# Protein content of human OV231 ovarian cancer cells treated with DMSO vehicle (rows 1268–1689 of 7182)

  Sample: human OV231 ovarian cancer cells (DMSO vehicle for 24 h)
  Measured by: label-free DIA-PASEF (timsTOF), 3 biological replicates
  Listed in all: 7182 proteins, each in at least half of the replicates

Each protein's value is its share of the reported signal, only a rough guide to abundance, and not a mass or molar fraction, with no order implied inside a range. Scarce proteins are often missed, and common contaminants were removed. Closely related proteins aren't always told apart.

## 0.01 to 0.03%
gene	description
AARS1	Alanine--tRNA ligase, cytoplasmic
AATF	Protein AATF
ACAA1	3-ketoacyl-CoA thiolase, peroxisomal
ACAA2	3-ketoacyl-CoA thiolase, mitochondrial
ACBD3	Golgi resident protein GCP60
ACLY	ATP-citrate synthase
ACOT13	Acyl-coenzyme A thioesterase 13
ACOT7	Cytosolic acyl coenzyme A thioester hydrolase
ACOT9	Acyl-coenzyme A thioesterase 9, mitochondrial
ACOX3	Peroxisomal acyl-coenzyme A oxidase 3
ACSL4	Long-chain-fatty-acid--CoA ligase 4
ACTL6A	Actin-like protein 6A
ACTN1	Alpha-actinin-1
ACTR2	Actin-related protein 2
ADAM10	Disintegrin and metalloproteinase domain-containing protein 10
AGPAT2	1-acyl-sn-glycerol-3-phosphate acyltransferase beta
AGPAT3	1-acyl-sn-glycerol-3-phosphate acyltransferase gamma
AGPAT5	1-acyl-sn-glycerol-3-phosphate acyltransferase epsilon
AHCTF1	Protein ELYS
ALG2	Alpha-1,3/1,6-mannosyltransferase ALG2
ALG5	Dolichyl-phosphate beta-glucosyltransferase
ALG6	Dolichyl pyrophosphate Man9GlcNAc2 alpha-1,3-glucosyltransferase
AMFR	E3 ubiquitin-protein ligase AMFR
ANXA4	Annexin A4
AP2A1	AP-2 complex subunit alpha-1
AP2B1	AP-2 complex subunit beta
AP2S1	AP-2 complex subunit sigma
APOO	MICOS complex subunit MIC26
APOOL	MICOS complex subunit MIC27
ATAD2	ATPase family AAA domain-containing protein 2
ATOX1	Copper transport protein ATOX1
ATP2B1	Plasma membrane calcium-transporting ATPase 1
ATP2B4	Plasma membrane calcium-transporting ATPase 4
ATP6AP2	Renin receptor
ATP6V1E1	V-type proton ATPase subunit E 1
AURKB	Aurora kinase B
BAZ2A	Bromodomain adjacent to zinc finger domain protein 2A
BCAS2	Pre-mRNA-splicing factor SPF27
BICD1	Protein bicaudal D homolog 1
BPHL	Serine hydrolase BPHL
BRD4	Bromodomain-containing protein 4
BUB3	Mitotic checkpoint protein BUB3
BYSL	Bystin
CAD	Multifunctional protein CAD
CAMK2G	Calcium/calmodulin-dependent protein kinase type II subunit gamma
CAPRIN1	Caprin-1
CBR1	Carbonyl reductase [NADPH] 1
CCAR1	Cell division cycle and apoptosis regulator protein 1
CCDC12	Coiled-coil domain-containing protein 12
CCDC137	Coiled-coil domain-containing protein 137
CCDC51	Mitochondrial potassium channel
CD276	CD276 antigen
CD59	CD59 glycoprotein
CDC37	Hsp90 co-chaperone Cdc37
CDC40	Pre-mRNA-processing factor 17
CDCA8	Borealin
CDK1	Cyclin-dependent kinase 1
CDK11B	Cyclin-dependent kinase 11B
CHID1	Chitinase domain-containing protein 1
CHMP1B	Charged multivesicular body protein 1b
CLTA	Clathrin light chain A
CMC1	COX assembly mitochondrial protein homolog
CMPK1	UMP-CMP kinase
CNN2	Calponin-2
CNP	2',3'-cyclic-nucleotide 3'-phosphodiesterase
COL5A2	Collagen alpha-2(V) chain
COMT	Catechol O-methyltransferase
CORO1C	Coronin-1C
CPD	Carboxypeptidase D
CPSF1	Cleavage and polyadenylation specificity factor subunit 1
CPSF6	Cleavage and polyadenylation specificity factor subunit 6
CSNK1A1	Casein kinase I isoform alpha
CSTF1	Cleavage stimulation factor subunit 1
CTBP2	C-terminal-binding protein 2
CTCF	Transcriptional repressor CTCF
CTNNBL1	Beta-catenin-like protein 1
CTSB	Cathepsin B
CTSC	Dipeptidyl peptidase 1
CTSD	Cathepsin D
CUL4B	Cullin-4B
CWC22	Pre-mRNA-splicing factor CWC22 homolog
CYP51A1	Lanosterol 14-alpha demethylase
DAP3	Small ribosomal subunit protein mS29
DDX10	Probable ATP-dependent RNA helicase DDX10
DDX42	ATP-dependent RNA helicase DDX42
DDX46	Probable ATP-dependent RNA helicase DDX46
DDX49	Probable ATP-dependent RNA helicase DDX49
DDX56	Probable ATP-dependent RNA helicase DDX56
DECR2	Peroxisomal 2,4-dienoyl-CoA reductase [(3E)-enoyl-CoA-producing]
DEF6	Differentially expressed in FDCP 6 homolog
DHX36	ATP-dependent DNA/RNA helicase DHX36
DIMT1	Dimethyladenosine transferase
DNAJC1	DnaJ homolog subfamily C member 1
DNMT1	DNA (cytosine-5)-methyltransferase 1
DPM3	Dolichol-phosphate mannosyltransferase subunit 3
DPYSL2	Dihydropyrimidinase-related protein 2
DRG1	Developmentally-regulated GTP-binding protein 1
DSTN	Destrin
EBNA1BP2	Probable rRNA-processing protein EBP2
EED	Polycomb protein EED
EEF1B2	Elongation factor 1-beta
EEF1E1	Eukaryotic translation elongation factor 1 epsilon-1
EHMT1	Histone-lysine N-methyltransferase EHMT1
EI24	Etoposide-induced protein 2.4 homolog
EIF1	Eukaryotic translation initiation factor 1
EIF1AX	Eukaryotic translation initiation factor 1A, X-chromosomal
EIF2S1	Eukaryotic translation initiation factor 2 subunit 1
EIF3B	Eukaryotic translation initiation factor 3 subunit B
EIF3G	Eukaryotic translation initiation factor 3 subunit G
EIF4E	Eukaryotic translation initiation factor 4E
EIF4G1	Eukaryotic translation initiation factor 4 gamma 1
EIF5B	Eukaryotic translation initiation factor 5B
EMC4	ER membrane protein complex subunit 4
EMC8	ER membrane protein complex subunit 8
ERAP1	Endoplasmic reticulum aminopeptidase 1
ERLIN1	Erlin-1
ERMP1	Endoplasmic reticulum metallopeptidase 1
ESF1	ESF1 homolog
ETF1	Eukaryotic peptide chain release factor subunit 1
EXOG	Nuclease EXOG, mitochondrial
EXOSC3	Exosome complex component RRP40
EXOSC4	Exosome complex component RRP41
EXOSC5	Exosome complex component RRP46
EXOSC9	Exosome complex component RRP45
F10	Coagulation factor X
F11R	Junctional adhesion molecule A
FAM120A	Constitutive coactivator of PPAR-gamma-like protein 1
FAM136A	Protein FAM136A
FARSB	Phenylalanine--tRNA ligase beta subunit
FASTKD2	FAST kinase domain-containing protein 2, mitochondrial
FBXO11	F-box only protein 11
FECH	Ferrochelatase, mitochondrial
FIS1	Mitochondrial fission 1 protein
FKBP2	Peptidyl-prolyl cis-trans isomerase FKBP2
FKBP9	Peptidyl-prolyl cis-trans isomerase FKBP9
FLOT2	Flotillin-2
FMR1	Fragile X messenger ribonucleoprotein 1
FTH1	Ferritin heavy chain
FXR1	RNA-binding protein FXR1
G6PD	Glucose-6-phosphate 1-dehydrogenase
GAA	Lysosomal alpha-glucosidase
GALNT7	N-acetylgalactosaminyltransferase 7
GART	Trifunctional purine biosynthetic protein adenosine-3
GATB	Glutamyl-tRNA(Gln) amidotransferase subunit B, mitochondrial
GDI2	Rab GDP dissociation inhibitor beta
GGH	Gamma-glutamyl hydrolase
GK	Glycerol kinase
GLB1	Beta-galactosidase
GLRX3	Glutaredoxin-3
GNA11	Guanine nucleotide-binding protein subunit alpha-11
GNA13	Guanine nucleotide-binding protein subunit alpha-13
GNAS	Guanine nucleotide-binding protein G(s) subunit alpha isoforms XLas
GNPAT	Dihydroxyacetone phosphate acyltransferase
GOLIM4	Golgi integral membrane protein 4
GOSR2	Golgi SNAP receptor complex member 2
GOT1	Aspartate aminotransferase, cytoplasmic
GPAA1	GPI-anchor transamidase component GPAA1
GSN	Gelsolin
GSPT1	Eukaryotic peptide chain release factor GTP-binding subunit ERF3A
GTPBP10	GTP-binding protein 10
H1-2	Histone H1.2
HDAC1	Histone deacetylase 1
HEBP1	Heme-binding protein 1
HM13	Signal peptide peptidase
HMGA1	High mobility group protein HMG-I/HMG-Y
HMGN1	Non-histone chromosomal protein HMG-14
HMGN5	High mobility group nucleosome-binding domain-containing protein 5
HNRNPLL	Heterogeneous nuclear ribonucleoprotein L-like
HS2ST1	Heparan sulfate 2-O-sulfotransferase 1
HSD17B7	3-keto-steroid reductase/17-beta-hydroxysteroid dehydrogenase 7
HSPA13	Heat shock 70 kDa protein 13
IDE	Insulin-degrading enzyme
IGF2R	Cation-independent mannose-6-phosphate receptor
IK	Protein Red
IMP4	U3 small nucleolar ribonucleoprotein protein IMP4
IMPDH2	Inosine-5'-monophosphate dehydrogenase 2
JAKMIP3	Janus kinase and microtubule-interacting protein 3
KDELR1	ER lumen protein-retaining receptor 1
L2HGDH	L-2-hydroxyglutarate dehydrogenase, mitochondrial
LAMA5	Laminin subunit alpha-5
LAMC1	Laminin subunit gamma-1
LAMTOR5	Ragulator complex protein LAMTOR5
LARS1	Leucine--tRNA ligase, cytoplasmic
LARS2	Leucine--tRNA ligase, mitochondrial
LAS1L	Ribosomal biogenesis protein LAS1L
LGR4	Leucine-rich repeat-containing G-protein coupled receptor 4
LIN7C	Protein lin-7 homolog C
LIPA	Lysosomal acid lipase/cholesteryl ester hydrolase
LLPH	Protein LLP homolog
LMAN2L	VIP36-like protein
LPCAT3	Lysophospholipid acyltransferase 5
LSG1	Large subunit GTPase 1 homolog
LSM3	U6 snRNA-associated Sm-like protein LSm3
LSS	Lanosterol synthase
MAIP1	m-AAA protease-interacting protein 1, mitochondrial
MAK16	Protein MAK16 homolog
MAN2A1	Alpha-mannosidase 2
MAPRE1	Microtubule-associated protein RP/EB family member 1
MAT2A	S-adenosylmethionine synthase isoform type-2
MAX	Protein max
MCCC2	Methylcrotonoyl-CoA carboxylase beta chain, mitochondrial
MDN1	Midasin
ME1	NADP-dependent malic enzyme
MEOX1	Homeobox protein MOX-1
MICOS13	MICOS complex subunit MIC13
MIS12	Protein MIS12 homolog
MIX23	Protein MIX23
MRPL14	Large ribosomal subunit protein uL14m
MRPL23	Large ribosomal subunit protein uL23m
MRPL48	Large ribosomal subunit protein mL48
MRPL55	Large ribosomal subunit protein mL55
MRPS11	Small ribosomal subunit protein uS11m
MRPS15	Small ribosomal subunit protein uS15m
MRPS18A	Large ribosomal subunit protein mL66
MRPS18C	Small ribosomal subunit protein bS18m
MRPS24	Small ribosomal subunit protein uS3m
MRPS27	Small ribosomal subunit protein mS27
MRPS31	Small ribosomal subunit protein mS31
MRPS6	Small ribosomal subunit protein bS6m
MSH3	DNA mismatch repair protein Msh3
MTAP	S-methyl-5'-thioadenosine phosphorylase
MTHFD1	C-1-tetrahydrofolate synthase, cytoplasmic
MTPAP	Poly(A) RNA polymerase, mitochondrial
MTUS1	Microtubule-associated tumor suppressor 1
NARS1	Asparagine--tRNA ligase, cytoplasmic
NASP	Nuclear autoantigenic sperm protein
NBAS	NBAS subunit of NRZ tethering complex
NCBP2AS2	Protein NCBP2AS2
NDUFA11	NADH dehydrogenase [ubiquinone] 1 alpha subcomplex subunit 11
NDUFAF3	NADH dehydrogenase [ubiquinone] 1 alpha subcomplex assembly factor 3
NDUFB3	NADH dehydrogenase [ubiquinone] 1 beta subcomplex subunit 3
NDUFB7	NADH dehydrogenase [ubiquinone] 1 beta subcomplex subunit 7
NDUFS4	NADH dehydrogenase [ubiquinone] iron-sulfur protein 4, mitochondrial
NDUFS5	NADH dehydrogenase [ubiquinone] iron-sulfur protein 5
NDUFV3	NADH dehydrogenase [ubiquinone] flavoprotein 3, mitochondrial
NEDD8	Ubiquitin-like protein NEDD8
NFIC	Nuclear factor 1 C-type
NFXL1	NF-X1-type zinc finger protein NFXL1
NIPSNAP2	Protein NipSnap homolog 2
NIT2	Omega-amidase NIT2
NOC3L	Nucleolar complex protein 3 homolog
NOL7	U3 small nucleolar RNA-associated protein NOL7
NOM1	Nucleolar MIF4G domain-containing protein 1
NOP53	Ribosome biogenesis protein NOP53
NPLOC4	Nuclear protein localization protein 4 homolog
NPM3	Nucleoplasmin-3
NSD2	Histone-lysine N-methyltransferase NSD2
NSF	Vesicle-fusing ATPase
NUDT19	Acyl-coenzyme A diphosphatase NUDT19
NUP153	Nuclear pore complex protein Nup153
NUP50	Nuclear pore complex protein Nup50
NXF1	Nuclear RNA export factor 1
OSBPL8	Oxysterol-binding protein-related protein 8
P3H3	Prolyl 3-hydroxylase 3
PAFAH1B3	Platelet-activating factor acetylhydrolase IB subunit alpha1
PAK1IP1	p21-activated protein kinase-interacting protein 1
PARK7	Parkinson disease protein 7
PDCD6IP	Programmed cell death 6-interacting protein
PDIA5	Protein disulfide-isomerase A5
PHF14	PHD finger protein 14
PLA2G4A	Cytosolic phospholipase A2
PLP2	Proteolipid protein 2
PLRG1	Pleiotropic regulator 1
PNO1	RNA-binding protein PNO1
PNP	Purine nucleoside phosphorylase
PNPLA6	Patatin-like phospholipase domain-containing protein 6
POGLUT3	Protein O-glucosyltransferase 3
POLR1B	DNA-directed RNA polymerase I subunit RPA2
POLR2A	DNA-directed RNA polymerase II subunit RPB1
POLR2B	DNA-directed RNA polymerase II subunit RPB2
POMT2	Protein O-mannosyl-transferase 2
PPA2	Inorganic pyrophosphatase 2, mitochondrial
PPAN	Suppressor of SWI4 1 homolog
PPHLN1	Periphilin-1
PPIC	Peptidyl-prolyl cis-trans isomerase C
PPIE	Peptidyl-prolyl cis-trans isomerase E
PPP1R8	Nuclear inhibitor of protein phosphatase 1
PPP2CA	Serine/threonine-protein phosphatase 2A catalytic subunit alpha isoform
PRAF2	PRA1 family protein 2
PRKAR1A	cAMP-dependent protein kinase type I-alpha regulatory subunit
PRMT1	Protein arginine N-methyltransferase 1
PRPF38A	Pre-mRNA-splicing factor 38A
PRRC2C	Protein PRRC2C
PSMA1	Proteasome subunit alpha type-1
PSMA5	Proteasome subunit alpha type-5
PSMB1	Proteasome subunit beta type-1
PSMC2	26S proteasome regulatory subunit 7
PSMC3	26S proteasome regulatory subunit 6A
PSMC3IP	Homologous-pairing protein 2 homolog
PSMD3	26S proteasome non-ATPase regulatory subunit 3
PSMD4	26S proteasome non-ATPase regulatory subunit 4
PTCD2	Pentatricopeptide repeat-containing protein 2, mitochondrial
PTDSS1	Phosphatidylserine synthase 1
PTK7	Inactive tyrosine-protein kinase 7
PURA	Transcriptional activator protein Pur-alpha
PWP1	Periodic tryptophan protein 1 homolog
RAB32	Ras-related protein Rab-32
RAB35	Ras-related protein Rab-35
RAB9A	Ras-related protein Rab-9A
RACGAP1	Rac GTPase-activating protein 1
RAD23B	UV excision repair protein RAD23 homolog B
RBBP4	Histone-binding protein RBBP4
RBFOX2/RBFOX1	RNA binding protein fox-1 homolog 2
RBL1	Retinoblastoma-like protein 1
RBM10	RNA-binding protein 10
RBPMS2	RNA-binding protein with multiple splicing 2
RCC2	Protein RCC2
RCN2	Reticulocalbin-2
RFT1	Man(5)GlcNAc(2)-PP-dolichol translocation protein RFT1
RFX1	MHC class II regulatory factor RFX1
RHOG	Rho-related GTP-binding protein RhoG
RPE	Ribulose-phosphate 3-epimerase
RPF1	Ribosome production factor 1
RPL22	Large ribosomal subunit protein eL22
RPL26L1	Ribosomal protein uL24-like
RPL36AL	Ribosomal protein eL42-like
RPRD1B	Regulation of nuclear pre-mRNA domain-containing protein 1B
RRP1B	Ribosomal RNA processing protein 1 homolog B
RSF1	Remodeling and spacing factor 1
RSPRY1	RING finger and SPRY domain-containing protein 1
RSU1	Ras suppressor protein 1
S100A6	Protein S100-A6
SARS2	Serine--tRNA ligase, mitochondrial
SCAF11	Protein SCAF11
SCO2	Protein SCO2 homolog, mitochondrial
SDCBP	Syntenin-1
SDF2	Stromal cell-derived factor 2
SDF2L1	Stromal cell-derived factor 2-like protein 1
SDHC	Succinate dehydrogenase cytochrome b560 subunit, mitochondrial
SEC61G	Protein transport protein Sec61 subunit gamma
SEC62	Translocation protein SEC62
SEPTIN11	Septin-11
SEPTIN7	Septin-7
SF3A2	Splicing factor 3A subunit 2
SLC44A1	Choline transporter-like protein 1
SLC5A6	Sodium-dependent multivitamin transporter
SMC2	Structural maintenance of chromosomes protein 2
SMC3	Structural maintenance of chromosomes protein 3
SMCHD1	Structural maintenance of chromosomes flexible hinge domain-containing protein 1
SMIM12	Small integral membrane protein 12
SNRPC	U1 small nuclear ribonucleoprotein C
SNRPF	Small nuclear ribonucleoprotein F
SNTB1	Beta-1-syntrophin
SNX27	Sorting nexin-27
SNX3	Sorting nexin-3
SPPL2A	Signal peptide peptidase-like 2A
SPRYD4	SPRY domain-containing protein 4
SPTBN1	Spectrin beta chain, non-erythrocytic 1
SRD5A3	Polyprenal reductase
SRP54	Signal recognition particle subunit SRP54
SRP68	Signal recognition particle subunit SRP68
SRPRA	Signal recognition particle receptor subunit alpha
SRSF2	Serine/arginine-rich splicing factor 2
STAG2	Cohesin subunit SA-2
STIM1	Stromal interaction molecule 1
STRAP	Serine-threonine kinase receptor-associated protein
STUB1	E3 ubiquitin-protein ligase CHIP
STX3	Syntaxin-3
STX7	Syntaxin-7
SUMF2	Inactive C-alpha-formylglycine-generating enzyme 2
SUPT5H	Transcription elongation factor SPT5
SURF1	Surfeit locus protein 1
SYNJ2BP	Synaptojanin-2-binding protein
SYPL1	Synaptophysin-like protein 1
TACO1	Translational activator of cytochrome c oxidase 1
TAMM41	Phosphatidate cytidylyltransferase, mitochondrial
TARS1	Threonine--tRNA ligase 1, cytoplasmic
TBL2	Transducin beta-like protein 2
TCERG1	Transcription elongation regulator 1
TEP1	Telomerase protein component 1
TEX10	Testis-expressed protein 10
TEX2	Testis-expressed protein 2
THEM6	Protein THEM6
THOC2	THO complex subunit 2
THOC3	THO complex subunit 3
THOC6	THO complex subunit 6
TIA1	Cytotoxic granule associated RNA binding protein TIA1
TIMM17B	Mitochondrial import inner membrane translocase subunit Tim17-B
TIMM8A	Mitochondrial import inner membrane translocase subunit Tim8 A
TIMM9	Mitochondrial import inner membrane translocase subunit Tim9
TLCD1	TLC domain-containing protein 1
TMEM120A	Transmembrane protein 120A
TMT1B	Thiol S-methyltransferase TMT1B
TOR1A	Torsin-1A
TOR1B	Torsin-1B
TOR3A	Torsin-3A
TPX2	Targeting protein for Xklp2
TRIP12	E3 ubiquitin-protein ligase TRIP12
TUBA8	Tubulin alpha-8 chain
TUBB4B	Tubulin beta-4B chain
TUBB6	Tubulin beta-6 chain
TXNDC17	Thioredoxin domain-containing protein 17
UBE2N	Ubiquitin-conjugating enzyme E2 N
UBP1	Upstream-binding protein 1
UBXN4	UBX domain-containing protein 4
UQCR11	Cytochrome b-c1 complex subunit 10
USP10	Ubiquitin carboxyl-terminal hydrolase 10
USP39	Ubiquitin carboxyl-terminal hydrolase 39
USP7	Ubiquitin carboxyl-terminal hydrolase 7
UTP11	Probable U3 small nucleolar RNA-associated protein 11
UTP20	Small subunit processome component 20 homolog
UTP3	Something about silencing protein 10
UTP6	U3 small nucleolar RNA-associated protein 6 homolog
VIRMA	Protein virilizer homolog
VKORC1L1	Vitamin K epoxide reductase complex subunit 1-like protein 1
VPS29	Vacuolar protein sorting-associated protein 29
VPS4A	Vacuolar protein sorting-associated protein 4A
WDR1	WD repeat-containing protein 1
WDR82	WD repeat-containing protein 82
WFS1	Wolframin
XAB2	Pre-mRNA-splicing factor SYF1
YLPM1	YLP motif-containing protein 1
YTHDC1	YTH domain-containing protein 1
YWHAB	14-3-3 protein beta/alpha
YY1	Transcriptional repressor protein YY1
ZC3H11A	Zinc finger CCCH domain-containing protein 11A
ZC3H14	Zinc finger CCCH domain-containing protein 14
ZFPL1	Zinc finger protein-like 1
ZMYND11	Zinc finger MYND domain-containing protein 11
ZMYND8	MYND-type zinc finger-containing chromatin reader ZMYND8
ZNF280C	Zinc finger protein 280C
ZZEF1	Zinc finger ZZ-type and EF-hand domain-containing protein 1